## UAP1L1 – UDP-N-acetylglucosamine pyrophosphorylase 1 like 1 in Equus caballus

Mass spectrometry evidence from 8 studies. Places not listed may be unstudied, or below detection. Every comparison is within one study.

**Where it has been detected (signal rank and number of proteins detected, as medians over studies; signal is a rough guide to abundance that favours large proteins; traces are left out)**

- synovial fluid — #190 of 670 (1 study)
- myofibroblasts — #430 of 3200 (1 study)
- articular cartilage — #560 of 3000 (1 study)
- common digital extensor tendon — #710 of 3800 (1 study)
- superficial digital flexor tendon — #1000 of 4600 (1 study)
- deep digital flexor tendon — #1100 of 3900 (1 study)
- endometrium — #810 of 2000 (1 study)
- left atrium — #1700 of 3100 (3 studies, 1500 to 2800)
- right atrium — #2200 of 3900 (2 studies, 1500 to 2800)
- left ventricle — #2100 of 3600 (2 studies, 1400 to 2800)
- right ventricle — #2800 of 4600 (1 study)

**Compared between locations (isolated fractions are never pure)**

- deep digital flexor tendon vs common digital extensor tendon, in Equus caballus: 1.6x lower (n=19)
- superficial digital flexor tendon vs common digital extensor tendon, in Equus caballus: 1.6x lower (n=19)